Response regulator receiver protein (ZMO1405) in Zymomonas mobilis

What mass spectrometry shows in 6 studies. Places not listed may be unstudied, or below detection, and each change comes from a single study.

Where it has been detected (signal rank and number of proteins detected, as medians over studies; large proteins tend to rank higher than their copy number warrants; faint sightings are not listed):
- cultured cells	rank 250 of 1500 (6 studies, 210 to 570)

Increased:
- sucrose-adapted growth vs glucose growth, in extracellular fraction (culture supernatant) of Zymomonas mobilis ZM4 expressing Caulobacter crescentus glycosyl hydrolase GH3: 1.6× (n=3)
- 25% hydrolysate vs minimal medium, in Zymomonas mobilis ZM4 cultures grown anaerobically: 1.7× (n=3)
- 50% hydrolysate vs minimal medium, in Zymomonas mobilis ZM4 cultures grown anaerobically: 1.6× (n=3)
- 100% hydrolysate vs minimal medium, in Zymomonas mobilis ZM4 cultures grown anaerobically: 1.7× (n=3)

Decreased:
- cellobiose-adapted growth vs glucose growth, in cell pellets of Zymomonas mobilis ZM4 expressing Caulobacter crescentus glycosyl hydrolase GH3: 1.5× (n=3)